# Macaca mulatta Neuronal cell adhesion molecule (NRCAM)

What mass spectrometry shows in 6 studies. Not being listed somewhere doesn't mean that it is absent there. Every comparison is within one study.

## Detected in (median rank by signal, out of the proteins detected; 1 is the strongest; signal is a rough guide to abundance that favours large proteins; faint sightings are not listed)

* cerebrospinal fluid; rank 50 of 750 (1 study)
* superior temporal gyrus; rank 400 of 6000 (1 study)
* frontal pole; rank 420 of 6000 (1 study)
* supramarginal gyrus; rank 480 of 6200 (1 study)
* hippocampus; rank 610 of 5800 (1 study)
* hypothalamus; rank 810 of 6100 (1 study)
* dorsolateral prefrontal cortex; rank 350 of 1100 (1 study)
* entorhinal cortex; rank 400 of 1300 (1 study)
* primary visual cortex; rank 430 of 1200 (1 study)
* seminal plasma; rank 960 of 1600 (1 study)
* pituitary gland; rank 2400 of 7200 (1 study)

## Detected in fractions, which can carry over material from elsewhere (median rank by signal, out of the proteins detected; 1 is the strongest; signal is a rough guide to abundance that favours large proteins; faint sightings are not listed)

* lens nucleus, water-insoluble fraction; rank 33 of 270 (1 study)
* prefrontal cortex, heat-stable fraction; rank 200 of 1200 (1 study)

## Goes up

* water-insoluble vs water-soluble fraction, young — lens nucleus of female rhesus macaques — quantified only in young insoluble (n=4)
* water-insoluble vs water-soluble fraction, old — lens nucleus of female rhesus macaques — quantified only in old insoluble (n=4)